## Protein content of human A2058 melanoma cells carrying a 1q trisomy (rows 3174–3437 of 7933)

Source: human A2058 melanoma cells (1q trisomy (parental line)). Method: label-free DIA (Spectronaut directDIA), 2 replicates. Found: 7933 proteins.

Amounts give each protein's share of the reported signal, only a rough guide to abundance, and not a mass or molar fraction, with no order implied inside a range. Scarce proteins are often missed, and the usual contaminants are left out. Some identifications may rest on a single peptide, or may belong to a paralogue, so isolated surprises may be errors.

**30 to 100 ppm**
AACS Acetoacetyl-CoA synthetase [Q86V21]
ACTL8 Actin-like protein 8 [Q9H568]
ACY1 Aminoacylase-1 [Q03154]
ADAM9 Disintegrin and metalloproteinase domain-containing protein 9 [Q13443]
AHCTF1 Protein ELYS [Q8WYP5]
AKT1 RAC-alpha serine/threonine-protein kinase [P31749]
ALDH2 Aldehyde dehydrogenase, mitochondrial [P05091]
AMDHD2 N-acetylglucosamine-6-phosphate deacetylase [Q9Y303]
ANK2 Ankyrin-2 [Q01484]
ANLN Anillin [Q9NQW6]
ARID1A AT-rich interactive domain-containing protein 1A [O14497]
ARMCX2 Armadillo repeat-containing X-linked protein 2 [Q7L311]
ASCC3 Activating signal cointegrator 1 complex subunit 3 [Q8N3C0]
ASF1B Histone chaperone ASF1B [Q9NVP2]
ATAD3B ATPase family AAA domain-containing protein 3B [Q5T9A4]
BAG5 BAG family molecular chaperone regulator 5 [Q9UL15]
BCAR3 Breast cancer anti-estrogen resistance protein 3 [O75815]
BCAT2 Branched-chain-amino-acid aminotransferase, mitochondrial [O15382]
BICD2 Protein bicaudal D homolog 2 [Q8TD16]
BIRC6 Dual E2 ubiquitin-conjugating enzyme/E3 ubiquitin-protein ligase BIRC6 [Q9NR09]
BMS1 Ribosome biogenesis protein BMS1 homolog [Q14692]
BRD2 Bromodomain-containing protein 2 [P25440]
BRD4 Bromodomain-containing protein 4 [O60885]
BRK1 Protein BRICK1 [Q8WUW1]
BTAF1 TATA-binding protein-associated factor 172 [O14981]
CAV1 Caveolin-1 [Q03135]
CBL E3 ubiquitin-protein ligase CBL [P22681]
CCDC86 Coiled-coil domain-containing protein 86 [Q9H6F5]
CCDC9B Coiled-coil domain-containing protein 9B [Q6ZUT6]
CCN1 CCN family member 1 [O00622]
CDK13 Cyclin-dependent kinase 13 [Q14004]
CDK5RAP3 CDK5 regulatory subunit-associated protein 3 [Q96JB5]
CHD1 Chromodomain-helicase-DNA-binding protein 1 [O14646]
CHMP4A Charged multivesicular body protein 4a [Q9BY43]
CHPF Chondroitin sulfate synthase 2 [Q8IZ52]
CHPT1 Cholinephosphotransferase 1 [Q8WUD6]
CHUK Inhibitor of nuclear factor kappa-B kinase subunit alpha [O15111]
CIAO2A Cytosolic iron-sulfur assembly component 2A [Q9H5X1]
CIP2A Protein CIP2A [Q8TCG1]
CMAS N-acylneuraminate cytidylyltransferase [Q8NFW8]
CMTM7 CKLF-like MARVEL transmembrane domain-containing protein 7 [Q96FZ5]
CNOT7 CCR4-NOT transcription complex subunit 7 [Q9UIV1]
CNRIP1 CB1 cannabinoid receptor-interacting protein 1 [Q96F85]
COA3 Cytochrome c oxidase assembly factor 3 homolog, mitochondrial [Q9Y2R0]
COG1 Conserved oligomeric Golgi complex subunit 1 [Q8WTW3]
COMMD2 COMM domain-containing protein 2 [Q86X83]
COMMD4 COMM domain-containing protein 4 [Q9H0A8]
COMT Catechol O-methyltransferase [P21964]
CPSF4 Cleavage and polyadenylation specificity factor subunit 4 [O95639]
CPT2 Carnitine O-palmitoyltransferase 2, mitochondrial [P23786]
CRTC1 CREB-regulated transcription coactivator 1 [Q6UUV9]
CSNK1D Casein kinase I isoform delta [P48730]
CTSL Procathepsin L [P07711]
CUL5 Cullin-5 [Q93034]
CUSTOS Protein CUSTOS [Q96C57]
CWC22 Pre-mRNA-splicing factor CWC22 homolog [Q9HCG8]
CWC27 Spliceosome-associated protein CWC27 homolog [Q6UX04]
CYSTM1 Cysteine-rich and transmembrane domain-containing protein 1 [Q9H1C7]
DDX10 Probable ATP-dependent RNA helicase DDX10 [Q13206]
DHRS7 Dehydrogenase/reductase SDR family member 7 [Q9Y394]
DNAJC19 Mitochondrial import inner membrane translocase subunit TIM14 [Q96DA6]
DPP9 Dipeptidyl peptidase 9 [Q86TI2]
DVL2 Segment polarity protein dishevelled homolog DVL-2 [O14641]
DYNLT3 Dynein light chain Tctex-type 3 [P51808]
DYRK1A Dual specificity tyrosine-phosphorylation-regulated kinase 1A [Q13627]
EHBP1L1 EH domain-binding protein 1-like protein 1 [Q8N3D4]
EMC4 ER membrane protein complex subunit 4 [Q5J8M3]
EMC8 ER membrane protein complex subunit 8 [O43402]
EPN1 Epsin-1 [Q9Y6I3]
EPPK1 Epiplakin [P58107]
EPS8L2 Epidermal growth factor receptor kinase substrate 8-like protein 2 [Q9H6S3]
ERC1 ELKS/Rab6-interacting/CAST family member 1 [Q8IUD2]
ESF1 ESF1 homolog [Q9H501]
ETFDH Electron transfer flavoprotein-ubiquinone oxidoreductase, mitochondrial [Q16134]
EXOC6 Exocyst complex component 6 [Q8TAG9]
EXOSC1 Exosome complex component CSL4 [Q9Y3B2]
FAM210A Protein FAM210A [Q96ND0]
FAM83H Protein FAM83H [Q6ZRV2]
FBLIM1 Filamin-binding LIM protein 1 [Q8WUP2]
FBLN1 Fibulin-1 [P23142]
FBXO22 F-box only protein 22 [Q8NEZ5]
FDXR NADPH:adrenodoxin oxidoreductase, mitochondrial [P22570]
FERMT2 Fermitin family homolog 2 [Q96AC1]
FERMT3 Fermitin family homolog 3 [Q86UX7]
FKBP15 FK506-binding protein 15 [Q5T1M5]
FOXRED1 FAD-dependent oxidoreductase domain-containing protein 1 [Q96CU9]
FRG1 Protein FRG1 [Q14331]
FRYL Protein furry homolog-like [O94915]
GCA Grancalcin [P28676]
GEMIN6 Gem-associated protein 6 [Q8WXD5]
GLG1 Golgi apparatus protein 1 [Q92896]
GNL2 Nucleolar GTP-binding protein 2 [Q13823]
GNL3L Guanine nucleotide-binding protein-like 3-like protein [Q9NVN8]
GOLPH3 Golgi phosphoprotein 3 [Q9H4A6]
GPATCH4 G patch domain-containing protein 4 [Q5T3I0]
GULP1 PTB domain-containing engulfment adapter protein 1 [Q9UBP9]
H1-10 Histone H1.10 [Q92522]
HEBP2 Heme-binding protein 2 [Q9Y5Z4]
HERC4 Probable E3 ubiquitin-protein ligase HERC4 [Q5GLZ8]
HIGD2A HIG1 domain family member 2A, mitochondrial [Q9BW72]
HOOK3 Protein Hook homolog 3 [Q86VS8]
ICMT Protein-S-isoprenylcysteine O-methyltransferase [O60725]
IKBIP Inhibitor of nuclear factor kappa-B kinase-interacting protein [Q70UQ0]
IL1RAP Interleukin-1 receptor accessory protein [Q9NPH3]
IRF2BPL Probable E3 ubiquitin-protein ligase IRF2BPL [Q9H1B7]
ITPR2 Inositol 1,4,5-trisphosphate-gated calcium channel ITPR2 [Q14571]
IVNS1ABP Influenza virus NS1A-binding protein [Q9Y6Y0]
KIAA2013 Uncharacterized protein KIAA2013 [Q8IYS2]
KIF2C Kinesin-like protein KIF2C [Q99661]
KRT19 Keratin, type I cytoskeletal 19 [P08727]
L2HGDH L-2-hydroxyglutarate dehydrogenase, mitochondrial [Q9H9P8]
LAMTOR5 Ragulator complex protein LAMTOR5 [O43504]
LLPH Protein LLP homolog [Q9BRT6]
LNPK Endoplasmic reticulum junction formation protein lunapark [Q9C0E8]
LRRFIP2 Leucine-rich repeat flightless-interacting protein 2 [Q9Y608]
LSM1 U6 snRNA-associated Sm-like protein LSm1 [O15116]
LUM Lumican [P51884]
MACROD1 ADP-ribose glycohydrolase MACROD1 [Q9BQ69]
MAGEC1 Melanoma-associated antigen C1 [O60732]
MAP1S Microtubule-associated protein 1S [Q66K74]
MDC1 Mediator of DNA damage checkpoint protein 1 [Q14676]
MEST Mesoderm-specific transcript homolog protein [Q5EB52]
MGAT3 Beta-1,4-mannosyl-glycoprotein 4-beta-N-acetylglucosaminyltransferase [Q09327]
MICOS13 MICOS complex subunit MIC13 [Q5XKP0]
MINPP1 Multiple inositol polyphosphate phosphatase 1 [Q9UNW1]
MISP Mitotic interactor and substrate of PLK1 [Q8IVT2]
MMAB Corrinoid adenosyltransferase MMAB [Q96EY8]
MRI1 Methylthioribose-1-phosphate isomerase [Q9BV20]
MRPL1 Large ribosomal subunit protein uL1m [Q9BYD6]
MRPL55 Large ribosomal subunit protein mL55 [Q7Z7F7]
MSRB2 Methionine-R-sulfoxide reductase B2, mitochondrial [Q9Y3D2]
MT-ND1 NADH-ubiquinone oxidoreductase chain 1 [P03886]
MT-ND4 NADH-ubiquinone oxidoreductase chain 4 [P03905]
MTA3 Metastasis-associated protein MTA3 [Q9BTC8]
MTFP1 Mitochondrial fission process protein 1 [Q9UDX5]
MYEF2 Myelin expression factor 2 [Q9P2K5]
NAA30 N-alpha-acetyltransferase 30 [Q147X3]
NCBP3 Nuclear cap-binding protein subunit 3 [Q53F19]
NDUFB5 NADH dehydrogenase [ubiquinone] 1 beta subcomplex subunit 5, mitochondrial [O43674]
NDUFB8 NADH dehydrogenase [ubiquinone] 1 beta subcomplex subunit 8, mitochondrial [O95169]
NOL10 Nucleolar protein 10 [Q9BSC4]
NT5C3B 7-methylguanosine phosphate-specific 5'-nucleotidase [Q969T7]
NUDT16L1 Tudor-interacting repair regulator protein [Q9BRJ7]
NUDT4 Diphosphoinositol polyphosphate phosphohydrolase 2 [Q9NZJ9]
NXN Nucleoredoxin [Q6DKJ4]
OASL 2'-5'-oligoadenylate synthase-like protein [Q15646]
OSBPL8 Oxysterol-binding protein-related protein 8 [Q9BZF1]
PAG1 Phosphoprotein associated with glycosphingolipid-enriched microdomains 1 [Q9NWQ8]
PALS2 Protein PALS2 [Q9NZW5]
PANK3 Pantothenate kinase 3 [Q9H999]
PARD6B Partitioning defective 6 homolog beta [Q9BYG5]
PARVB Beta-parvin [Q9HBI1]
PATL1 Protein PAT1 homolog 1 [Q86TB9]
PCBD2 Pterin-4-alpha-carbinolamine dehydratase 2 [Q9H0N5]
PCCB Propionyl-CoA carboxylase beta chain, mitochondrial [P05166]
PDCD4 Programmed cell death protein 4 [Q53EL6]
PDLIM3 PDZ and LIM domain protein 3 [Q53GG5]
PEX14 Peroxisomal membrane protein PEX14 [O75381]
PHF14 PHD finger protein 14 [O94880]
PHF20L1 PHD finger protein 20-like protein 1 [A8MW92]
PIGK GPI-anchor transamidase [Q92643]
PKN2 Serine/threonine-protein kinase N2 [Q16513]
PLEKHA6 Pleckstrin homology domain-containing family A member 6 [Q9Y2H5]
PLXNB2 Plexin-B2 [O15031]
PMF1 Polyamine-modulated factor 1 [Q6P1K2]
PNKP Bifunctional polynucleotide phosphatase/kinase [Q96T60]
PNPO Pyridoxine-5'-phosphate oxidase [Q9NVS9]
POLD2 DNA polymerase delta subunit 2 [P49005]
POMP Proteasome maturation protein [Q9Y244]
PPIC Peptidyl-prolyl cis-trans isomerase C [P45877]
PPP2R5C Serine/threonine-protein phosphatase 2A 56 kDa regulatory subunit gamma isoform [Q13362]
PRAG1 Inactive tyrosine-protein kinase PRAG1 [Q86YV5]
PRCC Proline-rich protein PRCC [Q92733]
PRIM1 DNA primase small subunit [P49642]
PRKCD Protein kinase C delta type [Q05655]
PRKD1 Serine/threonine-protein kinase D1 [Q15139]
PSMB8 Proteasome subunit beta type-8 [P28062]
PSMG4 Proteasome assembly chaperone 4 [Q5JS54]
PTER N-acetyltaurine hydrolase [Q96BW5]
PTP4A2 Protein tyrosine phosphatase type IVA 2 [Q12974]
PTPMT1 Phosphatidylglycerophosphatase and protein-tyrosine phosphatase 1 [Q8WUK0]
PTTG1IP Pituitary tumor-transforming gene 1 protein-interacting protein [P53801]
PWP1 Periodic tryptophan protein 1 homolog [Q13610]
Q6ZSR9 Uncharacterized protein FLJ45252
QSOX2 Sulfhydryl oxidase 2 [Q6ZRP7]
RAB23 Ras-related protein Rab-23 [Q9ULC3]
RABIF Guanine nucleotide exchange factor MSS4 [P47224]
RBBP5 Retinoblastoma-binding protein 5 [Q15291]
RBM20 RNA-binding protein 20 [Q5T481]
RBM22 Pre-mRNA-splicing factor RBM22 [Q9NW64]
RBM34 RNA-binding protein 34 [P42696]
RBM42 RNA-binding protein 42 [Q9BTD8]
RCC1L RCC1-like G exchanging factor-like protein [Q96I51]
REEP5 Receptor expression-enhancing protein 5 [Q00765]
RELCH RAB11-binding protein RELCH [Q9P260]
REPS1 RalBP1-associated Eps domain-containing protein 1 [Q96D71]
REXO4 RNA exonuclease 4 [Q9GZR2]
RNASEH2B Ribonuclease H2 subunit B [Q5TBB1]
RPP40 Ribonuclease P protein subunit p40 [O75818]
RRAGA Ras-related GTP-binding protein A [Q7L523]
RRP7A Ribosomal RNA-processing protein 7 homolog A [Q9Y3A4]
RTL8C Retrotransposon Gag-like protein 8C [A6ZKI3]
SCAMP2 Secretory carrier-associated membrane protein 2 [O15127]
SCO2 Protein SCO2 homolog, mitochondrial [O43819]
SEC24D Protein transport protein Sec24D [O94855]
SFT2D3 Vesicle transport protein SFT2C [Q587I9]
SIN3A Paired amphipathic helix protein Sin3a [Q96ST3]
SIRPA Tyrosine-protein phosphatase non-receptor type substrate 1 [P78324]
SLAIN2 SLAIN motif-containing protein 2 [Q9P270]
SLC25A15 Mitochondrial ornithine transporter 1 [Q9Y619]
SLC43A3 Equilibrative nucleobase transporter 1 [Q8NBI5]
SMAD4 Mothers against decapentaplegic homolog 4 [Q13485]
SMARCAD1 SWI/SNF-related matrix-associated actin-dependent regulator of chromatin subfamily A containing DEAD/H box 1 [Q9H4L7]
SMARCC2 SWI/SNF complex subunit SMARCC2 [Q8TAQ2]
SMIM20 Small integral membrane protein 20 [Q8N5G0]
SNTB1 Beta-1-syntrophin [Q13884]
SNX4 Sorting nexin-4 [O95219]
SORBS3 Vinexin [O60504]
SPECC1L Cytospin-A [Q69YQ0]
SRSF4 Serine/arginine-rich splicing factor 4 [Q08170]
STAG2 Cohesin subunit SA-2 [Q8N3U4]
STAMBP STAM-binding protein [O95630]
STARD7 StAR-related lipid transfer protein 7, mitochondrial [Q9NQZ5]
STRIP1 Striatin-interacting protein 1 [Q5VSL9]
SUPT5H Transcription elongation factor SPT5 [O00267]
SWAP70 Switch-associated protein 70 [Q9UH65]
TBC1D13 TBC1 domain family member 13 [Q9NVG8]
TBCC Tubulin-specific chaperone C [Q15814]
TBCD Tubulin-specific chaperone D [Q9BTW9]
TCIRG1 V-type proton ATPase 116 kDa subunit a 3 [Q13488]
THYN1 Thymocyte nuclear protein 1 [Q9P016]
TJP1 Tight junction protein 1 [Q07157]
TJP2 Tight junction protein 2 [Q9UDY2]
TMED1 Transmembrane emp24 domain-containing protein 1 [Q13445]
TMED8 Protein TMED8 [Q6PL24]
TMEM106B Transmembrane protein 106B [Q9NUM4]
TOX4 TOX high mobility group box family member 4 [O94842]
TP53I3 Quinone oxidoreductase PIG3 [Q53FA7]
TPX2 Targeting protein for Xklp2 [Q9ULW0]
TRIQK Triple QxxK/R motif-containing protein [Q629K1]
TRIR Telomerase RNA component interacting RNase [Q9BQ61]
TRMT1L tRNA (guanine(27)-N(2))-dimethyltransferase [Q7Z2T5]
TRRAP Transformation/transcription domain-associated protein [Q9Y4A5]
TST Thiosulfate sulfurtransferase [Q16762]
TTC4 Tetratricopeptide repeat protein 4 [O95801]
TYMP Thymidine phosphorylase [P19971]
UBE2B Ubiquitin-conjugating enzyme E2 B [P63146]
UBE4A Ubiquitin conjugation factor E4 A [Q14139]
UHRF1 E3 ubiquitin-protein ligase UHRF1 [Q96T88]
UQCC4 Ubiquinol-cytochrome c reductase complex assembly factor 4 [Q4G0I0]
UTP18 U3 small nucleolar RNA-associated protein 18 homolog [Q9Y5J1]
UTP20 Small subunit processome component 20 homolog [O75691]
VPS28 Vacuolar protein sorting-associated protein 28 homolog [Q9UK41]
VPS37B Vacuolar protein sorting-associated protein 37B [Q9H9H4]
VPS53 Vacuolar protein sorting-associated protein 53 homolog [Q5VIR6]
VRK3 Serine/threonine-protein kinase VRK3 [Q8IV63]
WASF2 Actin-binding protein WASF2 [Q9Y6W5]
WASHC2C WASH complex subunit 2C [Q9Y4E1]
WDHD1 WD repeat and HMG-box DNA-binding protein 1 [O75717]
WDR75 WD repeat-containing protein 75 [Q8IWA0]
YME1L1 ATP-dependent zinc metalloprotease YME1L1 [Q96TA2]
ZFAND1 AN1-type zinc finger protein 1 [Q8TCF1]
ZFYVE16 Zinc finger FYVE domain-containing protein 16 [Q7Z3T8]
ZMPSTE24 CAAX prenyl protease 1 homolog [O75844]